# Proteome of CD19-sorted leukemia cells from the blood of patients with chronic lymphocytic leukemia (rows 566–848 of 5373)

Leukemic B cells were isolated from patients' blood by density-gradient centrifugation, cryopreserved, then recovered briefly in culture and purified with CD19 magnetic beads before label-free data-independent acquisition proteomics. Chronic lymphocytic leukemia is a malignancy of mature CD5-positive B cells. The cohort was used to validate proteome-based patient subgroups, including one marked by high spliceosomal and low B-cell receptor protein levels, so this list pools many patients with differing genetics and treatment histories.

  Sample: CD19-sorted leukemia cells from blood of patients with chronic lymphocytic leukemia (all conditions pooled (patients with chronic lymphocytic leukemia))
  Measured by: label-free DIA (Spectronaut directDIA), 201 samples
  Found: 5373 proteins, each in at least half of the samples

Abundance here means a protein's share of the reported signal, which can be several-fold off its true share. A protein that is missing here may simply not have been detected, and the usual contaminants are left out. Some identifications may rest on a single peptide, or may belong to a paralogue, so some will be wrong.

| Symbol | Description | Share (ppm) | Seen in |
| --- | --- | --- | --- |
| RPL9 | Large ribosomal subunit protein uL6 | 180 | 201/201 |
| MAT2A | S-adenosylmethionine synthase isoform type-2 | 180 | 201/201 |
| MTPN | Myotrophin | 180 | 201/201 |
| S100A8 | Protein S100-A8 | 180 | 165/201 |
| SPCS3 | Signal peptidase complex subunit 3 | 180 | 201/201 |
| HINT1 | Adenosine 5'-monophosphoramidase HINT1 | 180 | 196/201 |
| NCF1 | Neutrophil cytosol factor 1 | 180 | 201/201 |
| RBM39 | RNA-binding protein 39 | 180 | 201/201 |
| ACP1 | Low molecular weight phosphotyrosine protein phosphatase | 180 | 201/201 |
| CUTA | Protein CutA | 180 | 201/201 |
| SSRP1 | FACT complex subunit SSRP1 | 180 | 201/201 |
| HLA-DRB1 | HLA class II histocompatibility antigen, DRB1 beta chain | 180 | 197/201 |
| SNRPF | Small nuclear ribonucleoprotein F | 180 | 201/201 |
| NIPSNAP1 | Protein NipSnap homolog 1 | 180 | 201/201 |
| EIF3A | Eukaryotic translation initiation factor 3 subunit A | 180 | 201/201 |
| SNRNP200 | U5 small nuclear ribonucleoprotein 200 kDa helicase | 180 | 201/201 |
| YBX1 | Y-box-binding protein 1 | 180 | 201/201 |
| TPP1 | Tripeptidyl-peptidase 1 | 180 | 201/201 |
| PGD | 6-phosphogluconate dehydrogenase, decarboxylating | 180 | 201/201 |
| MOGS | Mannosyl-oligosaccharide glucosidase | 180 | 201/201 |
| CAPNS1 | Calpain small subunit 1 | 180 | 201/201 |
| LUC7L2 | Putative RNA-binding protein Luc7-like 2 | 180 | 201/201 |
| ENO2 | Gamma-enolase | 180 | 201/201 |
| ACLY | ATP-citrate synthase | 180 | 201/201 |
| RTRAF | RNA transcription, translation and transport factor protein | 180 | 201/201 |
| PHF2 | Lysine-specific demethylase PHF2 | 180 | 195/201 |
| FAU | Ubiquitin-like FUBI-ribosomal protein eS30 fusion protein | 180 | 197/201 |
| NSFL1C | NSFL1 cofactor p47 | 180 | 201/201 |
| MT-ATP6 | ATP synthase F(0) complex subunit a | 170 | 199/201 |
| RPS15 | Small ribosomal subunit protein uS19 | 170 | 201/201 |
| ATP5F1E | ATP synthase F(1) complex subunit epsilon, mitochondrial | 170 | 196/201 |
| NDUFA2 | NADH dehydrogenase [ubiquinone] 1 alpha subcomplex subunit 2 | 170 | 201/201 |
| DYNLL2 | Dynein light chain 2, cytoplasmic | 170 | 201/201 |
| USP5 | Ubiquitin carboxyl-terminal hydrolase 5 | 170 | 201/201 |
| RAB8A | Ras-related protein Rab-8A | 170 | 201/201 |
| PTGES3 | Prostaglandin E synthase 3 | 170 | 201/201 |
| PSMB1 | Proteasome subunit beta type-1 | 170 | 201/201 |
| UBE2L3 | Ubiquitin-conjugating enzyme E2 L3 | 170 | 201/201 |
| PSMC1 | 26S proteasome regulatory subunit 4 | 170 | 201/201 |
| NHP2 | H/ACA ribonucleoprotein complex subunit 2 | 170 | 201/201 |
| VARS | valyl-tRNA synthetase | 170 | 201/201 |
| VWF | von Willebrand factor | 170 | 177/201 |
| SAFB | Scaffold attachment factor B1 | 170 | 201/201 |
| PDAP1 | 28 kDa heat- and acid-stable phosphoprotein | 170 | 201/201 |
| SF3A3 | Splicing factor 3A subunit 3 | 170 | 201/201 |
| SYK | Tyrosine-protein kinase SYK | 170 | 201/201 |
| SEC61G | Protein transport protein Sec61 subunit gamma | 170 | 201/201 |
| WIPF1 | WAS/WASL-interacting protein family member 1 | 170 | 201/201 |
| PDIA4 | Protein disulfide-isomerase A4 | 170 | 201/201 |
| TFAM | Transcription factor A, mitochondrial | 170 | 201/201 |
| RTCB | RNA-splicing ligase RtcB homolog | 170 | 201/201 |
| RPS12 | Small ribosomal subunit protein eS12 | 170 | 201/201 |
| NDUFB9 | NADH dehydrogenase [ubiquinone] 1 beta subcomplex subunit 9 | 170 | 201/201 |
| NUP210 | Nuclear pore membrane glycoprotein 210 | 170 | 201/201 |
| MTCH2 | Mitochondrial carrier homolog 2 | 170 | 201/201 |
| GLS | Glutaminase kidney isoform, mitochondrial | 170 | 201/201 |
| SRSF9 | Serine/arginine-rich splicing factor 9 | 170 | 201/201 |
| PA2G4 | Proliferation-associated protein 2G4 | 170 | 201/201 |
| RPA2 | Replication protein A 32 kDa subunit | 170 | 201/201 |
| SPTAN1 | Spectrin alpha chain, non-erythrocytic 1 | 170 | 201/201 |
| GSR | Glutathione reductase, mitochondrial | 170 | 201/201 |
| PRPF8 | Pre-mRNA-processing-splicing factor 8 | 170 | 201/201 |
| CEPT1 | Choline/ethanolaminephosphotransferase 1 | 170 | 200/201 |
| RAB8B | Ras-related protein Rab-8B | 170 | 201/201 |
| S100A11 | Protein S100-A11 | 170 | 200/201 |
| HLA-DPB1 | HLA class II histocompatibility antigen, DP beta 1 chain | 160 | 201/201 |
| HINT2 | Adenosine 5'-monophosphoramidase HINT2 | 160 | 201/201 |
| SARNP | SAP domain-containing ribonucleoprotein | 160 | 197/201 |
| DDX1 | ATP-dependent RNA helicase DDX1 | 160 | 201/201 |
| SEC11A | Signal peptidase complex catalytic subunit SEC11A | 160 | 201/201 |
| RNPS1 | RNA-binding protein with serine-rich domain 1 | 160 | 201/201 |
| RNASEH2A | Ribonuclease H2 subunit A | 160 | 201/201 |
| LMAN2 | Vesicular integral-membrane protein VIP36 | 160 | 201/201 |
| COX17 | Cytochrome c oxidase copper chaperone | 160 | 200/201 |
| NDUFB11 | NADH dehydrogenase [ubiquinone] 1 beta subcomplex subunit 11, mitochondrial | 160 | 201/201 |
| NIPSNAP2 | Protein NipSnap homolog 2 | 160 | 201/201 |
| RECQL | ATP-dependent DNA helicase Q1 | 160 | 201/201 |
| UGP2 | UTP--glucose-1-phosphate uridylyltransferase | 160 | 201/201 |
| RBM3 | RNA-binding protein 3 | 160 | 200/201 |
| UBTF | Nucleolar transcription factor 1 | 160 | 201/201 |
| KHDRBS1 | KH domain-containing, RNA-binding, signal transduction-associated protein 1 | 160 | 201/201 |
| SRSF11 | Serine/arginine-rich splicing factor 11 | 160 | 201/201 |
| LRMP | lymphoid restricted membrane protein | 160 | 201/201 |
| PSMA5 | Proteasome subunit alpha type-5 | 160 | 201/201 |
| SNX2 | Sorting nexin-2 | 160 | 201/201 |
| ATP6V0C | V-type proton ATPase 16 kDa proteolipid subunit c | 160 | 200/201 |
| CHCHD3 | MICOS complex subunit MIC19 | 160 | 201/201 |
| AGPAT5 | 1-acyl-sn-glycerol-3-phosphate acyltransferase epsilon | 160 | 201/201 |
| ACIN1 | Apoptotic chromatin condensation inducer in the nucleus | 160 | 201/201 |
| RPL23 | Large ribosomal subunit protein uL14 | 160 | 201/201 |
| SLC25A1 | Tricarboxylate transport protein, mitochondrial | 160 | 201/201 |
| EFTUD2 | 116 kDa U5 small nuclear ribonucleoprotein component | 150 | 201/201 |
| HNRNPA0 | Heterogeneous nuclear ribonucleoprotein A0 | 150 | 201/201 |
| DLAT | Dihydrolipoyllysine-residue acetyltransferase component of pyruvate dehydrogenase complex, mitochondrial | 150 | 201/201 |
| CAMK2D | Calcium/calmodulin-dependent protein kinase type II subunit delta | 150 | 201/201 |
| PPA2 | Inorganic pyrophosphatase 2, mitochondrial | 150 | 201/201 |
| MTDH | Protein LYRIC | 150 | 201/201 |
| IDH2 | Isocitrate dehydrogenase [NADP], mitochondrial | 150 | 201/201 |
| INTS7 | Integrator complex subunit 7 | 150 | 201/201 |
| MPO | Myeloperoxidase | 150 | 166/201 |
| PCMT1 | Protein-L-isoaspartate(D-aspartate) O-methyltransferase | 150 | 201/201 |
| FERMT3 | Fermitin family homolog 3 | 150 | 201/201 |
| DDOST | Dolichyl-diphosphooligosaccharide--protein glycosyltransferase 48 kDa subunit | 150 | 201/201 |
| TXNDC5 | Thioredoxin domain-containing protein 5 | 150 | 201/201 |
| TIMM13 | Mitochondrial import inner membrane translocase subunit Tim13 | 150 | 201/201 |
| SLC25A11 | Mitochondrial 2-oxoglutarate/malate carrier protein | 150 | 201/201 |
| YWHAH | 14-3-3 protein eta | 150 | 201/201 |
| ARPC5L | Actin-related protein 2/3 complex subunit 5-like protein | 150 | 201/201 |
| NUMA1 | Nuclear mitotic apparatus protein 1 | 150 | 201/201 |
| SF3B6 | Splicing factor 3B subunit 6 | 150 | 201/201 |
| EMP3 | Epithelial membrane protein 3 | 150 | 201/201 |
| DGAT1 | Diacylglycerol O-acyltransferase 1 | 150 | 174/201 |
| CYCS | Cytochrome c | 150 | 201/201 |
| ADAR | Double-stranded RNA-specific adenosine deaminase | 150 | 201/201 |
| PSMC6 | 26S proteasome regulatory subunit 10B | 150 | 201/201 |
| IARS2 | Isoleucine--tRNA ligase, mitochondrial | 150 | 201/201 |
| TMEM43 | Transmembrane protein 43 | 150 | 201/201 |
| DHX15 | ATP-dependent RNA helicase DHX15 | 150 | 201/201 |
| FTH1 | Ferritin heavy chain | 150 | 201/201 |
| APMAP | Adipocyte plasma membrane-associated protein | 150 | 201/201 |
| TMED10 | Transmembrane emp24 domain-containing protein 10 | 150 | 201/201 |
| SLC25A12 | Electrogenic aspartate/glutamate antiporter SLC25A12, mitochondrial | 150 | 201/201 |
| HLA-DOA | HLA class II histocompatibility antigen, DO alpha chain | 150 | 200/201 |
| RANBP1 | Ran-specific GTPase-activating protein | 150 | 201/201 |
| BAX | Apoptosis regulator BAX | 150 | 201/201 |
| STOML2 | Stomatin-like protein 2, mitochondrial | 150 | 201/201 |
| C11orf58 | chromosome 11 open reading frame 58 | 150 | 201/201 |
| RSL1D1 | Ribosomal L1 domain-containing protein 1 | 150 | 201/201 |
| TCEA1 | Transcription elongation factor A protein 1 | 150 | 201/201 |
| VWA8 | von Willebrand factor A domain-containing protein 8 | 150 | 201/201 |
| GBA3 | Cytosolic beta-glucosidase | 140 | 201/201 |
| ESYT2 | Extended synaptotagmin-2 | 140 | 201/201 |
| ASAH1 | Acid ceramidase | 140 | 201/201 |
| WARS | tryptophanyl-tRNA synthetase | 140 | 201/201 |
| UQCRFS1 | Cytochrome b-c1 complex subunit Rieske, mitochondrial | 140 | 201/201 |
| IVD | Isovaleryl-CoA dehydrogenase, mitochondrial | 140 | 201/201 |
| ICAM3 | Intercellular adhesion molecule 3 | 140 | 201/201 |
| EIF2S1 | Eukaryotic translation initiation factor 2 subunit 1 | 140 | 201/201 |
| ARHGAP1 | Rho GTPase-activating protein 1 | 140 | 201/201 |
| ARHGAP25 | Rho GTPase-activating protein 25 | 140 | 201/201 |
| SMARCA5 | SWI/SNF-related matrix-associated actin-dependent regulator of chromatin subfamily A member 5 | 140 | 201/201 |
| RPL17 | Large ribosomal subunit protein uL22 | 140 | 201/201 |
| FKBP2 | Peptidyl-prolyl cis-trans isomerase FKBP2 | 140 | 196/201 |
| RPRD1B | Regulation of nuclear pre-mRNA domain-containing protein 1B | 140 | 201/201 |
| TMX4 | Thioredoxin-related transmembrane protein 4 | 140 | 201/201 |
| IKZF3 | Zinc finger protein Aiolos | 140 | 201/201 |
| PSAT1 | Phosphoserine aminotransferase | 140 | 179/201 |
| TOR1AIP1 | Torsin-1A-interacting protein 1 | 140 | 201/201 |
| PSMC2 | 26S proteasome regulatory subunit 7 | 140 | 201/201 |
| USP39 | Ubiquitin carboxyl-terminal hydrolase 39 | 140 | 201/201 |
| AK3 | GTP:AMP phosphotransferase AK3, mitochondrial | 140 | 201/201 |
| PML | Protein PML | 140 | 201/201 |
| PSMB8 | Proteasome subunit beta type-8 | 140 | 201/201 |
| ADK | Adenosine kinase | 140 | 201/201 |
| PSMA2 | Proteasome subunit alpha type-2 | 140 | 201/201 |
| PLCG2 | 1-phosphatidylinositol 4,5-bisphosphate phosphodiesterase gamma-2 | 140 | 201/201 |
| NDUFA9 | NADH dehydrogenase [ubiquinone] 1 alpha subcomplex subunit 9, mitochondrial | 140 | 200/201 |
| HEXB | Beta-hexosaminidase subunit beta | 140 | 194/201 |
| MS4A1 | B-lymphocyte antigen CD20 | 140 | 199/201 |
| ZNF207 | BUB3-interacting and GLEBS motif-containing protein ZNF207 | 140 | 201/201 |
| SSR4 | Translocon-associated protein subunit delta | 140 | 201/201 |
| ALDH6A1 | Methylmalonate-semialdehyde/malonate-semialdehyde dehydrogenase [acylating], mitochondrial | 140 | 201/201 |
| MAGEA3 | Melanoma-associated antigen 3 | 140 | 183/201 |
| ACOT13 | Acyl-coenzyme A thioesterase 13 | 140 | 201/201 |
| CD44 | CD44 antigen | 130 | 201/201 |
| PCK2 | Phosphoenolpyruvate carboxykinase [GTP], mitochondrial | 130 | 201/201 |
| DHRS7 | Dehydrogenase/reductase SDR family member 7 | 130 | 201/201 |
| RHOG | Rho-related GTP-binding protein RhoG | 130 | 201/201 |
| CNTNAP4 | Contactin-associated protein-like 4 | 130 | 201/201 |
| TRAF3IP3 | TRAF3-interacting JNK-activating modulator | 130 | 201/201 |
| EVL | Ena/VASP-like protein | 130 | 201/201 |
| NDUFA10 | NADH dehydrogenase [ubiquinone] 1 alpha subcomplex subunit 10, mitochondrial | 130 | 201/201 |
| GNAI3 | Guanine nucleotide-binding protein G(i) subunit alpha-3 | 130 | 201/201 |
| MCRIP1 | Mapk-regulated corepressor-interacting protein 1 | 130 | 198/201 |
| PSMC3 | 26S proteasome regulatory subunit 6A | 130 | 201/201 |
| GTF2I | General transcription factor II-I | 130 | 201/201 |
| BDH2 | Dehydrogenase/reductase SDR family member 6 | 130 | 180/201 |
| SF3B1 | Splicing factor 3B subunit 1 | 130 | 201/201 |
| CLTA | Clathrin light chain A | 130 | 201/201 |
| BCAP31 | B-cell receptor-associated protein 31 | 130 | 201/201 |
| HLA-DQB1 | HLA class II histocompatibility antigen, DQ beta 1 chain | 130 | 201/201 |
| CTSZ | Cathepsin Z | 130 | 199/201 |
| CELF2 | CUGBP Elav-like family member 2 | 130 | 201/201 |
| ADD3 | Gamma-adducin | 130 | 198/201 |
| PSMB3 | Proteasome subunit beta type-3 | 130 | 201/201 |
| NUP93 | Nuclear pore complex protein Nup93 | 130 | 201/201 |
| TOMM22 | Mitochondrial import receptor subunit TOM22 homolog | 130 | 201/201 |
| ACTR1A | Alpha-centractin | 130 | 201/201 |
| EIF3H | Eukaryotic translation initiation factor 3 subunit H | 130 | 201/201 |
| SH2B2 | SH2B adapter protein 2 | 130 | 163/201 |
| PSMA7 | Proteasome subunit alpha type-7 | 130 | 201/201 |
| TOP2B | DNA topoisomerase 2-beta | 130 | 201/201 |
| MAPRE1 | Microtubule-associated protein RP/EB family member 1 | 130 | 201/201 |
| SNRPC | U1 small nuclear ribonucleoprotein C | 130 | 201/201 |
| PLIN3 | Perilipin-3 | 130 | 201/201 |
| EIF1 | Eukaryotic translation initiation factor 1 | 130 | 199/201 |
| SRRM1 | Serine/arginine repetitive matrix protein 1 | 130 | 201/201 |
| PFKL | ATP-dependent 6-phosphofructokinase, liver type | 130 | 201/201 |
| MAPK1 | Mitogen-activated protein kinase 1 | 130 | 201/201 |
| RYR3 | Ryanodine receptor 3 | 130 | 200/201 |
| NDUFS2 | NADH dehydrogenase [ubiquinone] iron-sulfur protein 2, mitochondrial | 130 | 201/201 |
| SART3 | Spliceosome associated factor 3, U4/U6 recycling protein | 130 | 201/201 |
| PLEC | Plectin | 130 | 201/201 |
| NAP1L4 | Nucleosome assembly protein 1-like 4 | 130 | 201/201 |
| BCLAF1 | Bcl-2-associated transcription factor 1 | 130 | 201/201 |
| LSM4 | U6 snRNA-associated Sm-like protein LSm4 | 130 | 201/201 |
| DGKA | Diacylglycerol kinase alpha | 130 | 201/201 |
| CNN2 | Calponin-2 | 130 | 201/201 |
| DCPS | m7GpppX diphosphatase | 130 | 201/201 |
| SRRM2 | Serine/arginine repetitive matrix protein 2 | 130 | 201/201 |
| SCAF4 | SR-related and CTD-associated factor 4 | 120 | 201/201 |
| ABHD14B | Putative protein-lysine deacylase ABHD14B | 120 | 200/201 |
| TMED5 | Transmembrane emp24 domain-containing protein 5 | 120 | 201/201 |
| AP1M1 | AP-1 complex subunit mu-1 | 120 | 201/201 |
| SPCS1 | Signal peptidase complex subunit 1 | 120 | 201/201 |
| TAPBP | Tapasin | 120 | 201/201 |
| PYM1 | Partner of Y14 and mago | 120 | 201/201 |
| RAB10 | Ras-related protein Rab-10 | 120 | 201/201 |
| EIF3B | Eukaryotic translation initiation factor 3 subunit B | 120 | 201/201 |
| UEVLD | Ubiquitin-conjugating enzyme E2 variant 3 | 120 | 197/201 |
| DPM1 | Dolichol-phosphate mannosyltransferase subunit 1 | 120 | 201/201 |
| PSMD11 | 26S proteasome non-ATPase regulatory subunit 11 | 120 | 201/201 |
| PROS1 | Vitamin K-dependent protein S | 120 | 201/201 |
| SKP1 | S-phase kinase-associated protein 1 | 120 | 201/201 |
| F13A1 | Coagulation factor XIII A chain | 120 | 200/201 |
| CPNE1 | Copine-1 | 120 | 199/201 |
| BCL2 | Apoptosis regulator Bcl-2 | 120 | 201/201 |
| U2AF1 | Splicing factor U2AF 35 kDa subunit | 120 | 201/201 |
| NDUFB6 | NADH dehydrogenase [ubiquinone] 1 beta subcomplex subunit 6 | 120 | 200/201 |
| UPF3A | Regulator of nonsense transcripts 3A | 120 | 201/201 |
| APPL1 | DCC-interacting protein 13-alpha | 120 | 201/201 |
| SDHA | Succinate dehydrogenase [ubiquinone] flavoprotein subunit, mitochondrial | 120 | 201/201 |
| SCP2 | Sterol carrier protein 2 | 120 | 201/201 |
| COPB1 | Coatomer subunit beta | 120 | 201/201 |
| RAB11B | Ras-related protein Rab-11B | 120 | 201/201 |
| GDI1 | Rab GDP dissociation inhibitor alpha | 120 | 201/201 |
| CRIP1 | Cysteine-rich protein 1 | 120 | 169/201 |
| SPCS2 | Signal peptidase complex subunit 2 | 120 | 201/201 |
| PDCD6 | Programmed cell death protein 6 | 120 | 201/201 |
| ETHE1 | Persulfide dioxygenase ETHE1, mitochondrial | 120 | 201/201 |
| ACADVL | Very long-chain specific acyl-CoA dehydrogenase, mitochondrial | 120 | 201/201 |
| WAS | Actin nucleation-promoting factor WAS | 120 | 201/201 |
| CPSF6 | Cleavage and polyadenylation specificity factor subunit 6 | 120 | 201/201 |
| SAMM50 | Sorting and assembly machinery component 50 homolog | 120 | 201/201 |
| TCOF1 | Treacle protein | 120 | 201/201 |
| DNPEP | Aspartyl aminopeptidase | 120 | 201/201 |
| RAB43 | Ras-related protein Rab-43 | 120 | 201/201 |
| DNAJC9 | DnaJ homolog subfamily C member 9 | 120 | 201/201 |
| CAPZA2 | F-actin-capping protein subunit alpha-2 | 120 | 201/201 |
| TMED9 | Transmembrane emp24 domain-containing protein 9 | 120 | 201/201 |
| STAT1 | Signal transducer and activator of transcription 1-alpha/beta | 120 | 201/201 |
| MAT2B | Methionine adenosyltransferase 2 subunit beta | 120 | 201/201 |
| IFI30 | Gamma-interferon-inducible lysosomal thiol reductase | 120 | 196/201 |
| STT3A | Dolichyl-diphosphooligosaccharide--protein glycosyltransferase subunit STT3A | 120 | 201/201 |
| SMC3 | Structural maintenance of chromosomes protein 3 | 120 | 201/201 |
| ARHGEF1 | Rho guanine nucleotide exchange factor 1 | 120 | 201/201 |
| CPSF7 | Cleavage and polyadenylation specificity factor subunit 7 | 120 | 201/201 |
| GMFG | Glia maturation factor gamma | 110 | 201/201 |
| RUVBL2 | RuvB-like 2 | 110 | 201/201 |
| AKR7A2 | Aflatoxin B1 aldehyde reductase member 2 | 110 | 201/201 |
| NDUFB4 | NADH dehydrogenase [ubiquinone] 1 beta subcomplex subunit 4 | 110 | 201/201 |
| HMGCL | Hydroxymethylglutaryl-CoA lyase, mitochondrial | 110 | 201/201 |
| TKFC | Triokinase/FMN cyclase | 110 | 201/201 |
| ADD1 | Alpha-adducin | 110 | 200/201 |
| UFL1 | E3 UFM1-protein ligase 1 | 110 | 201/201 |
| RBMX | RNA-binding motif protein, X chromosome | 110 | 201/201 |
| SUCLA2 | Succinate--CoA ligase [ADP-forming] subunit beta, mitochondrial | 110 | 201/201 |
| EIF3L | Eukaryotic translation initiation factor 3 subunit L | 110 | 201/201 |
| GET3 | ATPase GET3 | 110 | 201/201 |
| MTA2 | Metastasis-associated protein MTA2 | 110 | 201/201 |
| OTUB1 | Ubiquitin thioesterase OTUB1 | 110 | 201/201 |
| STK4 | Serine/threonine-protein kinase 4 | 110 | 201/201 |
| NDUFA5 | NADH dehydrogenase [ubiquinone] 1 alpha subcomplex subunit 5 | 110 | 201/201 |
| PABPC1L | Polyadenylate-binding protein 1-like | 110 | 200/201 |
| LRPPRC | Leucine-rich PPR motif-containing protein, mitochondrial | 110 | 201/201 |
| RPL35A | Large ribosomal subunit protein eL33 | 110 | 201/201 |
| CST3 | Cystatin-C | 110 | 201/201 |
| SNX18 | Sorting nexin-18 | 110 | 201/201 |
| FIS1 | Mitochondrial fission 1 protein | 110 | 201/201 |
| COPB2 | Coatomer subunit beta' | 110 | 201/201 |
| DNAJA2 | DnaJ homolog subfamily A member 2 | 110 | 201/201 |
| CD47 | Leukocyte surface antigen CD47 | 110 | 201/201 |
| PAK2 | Serine/threonine-protein kinase PAK 2 | 110 | 201/201 |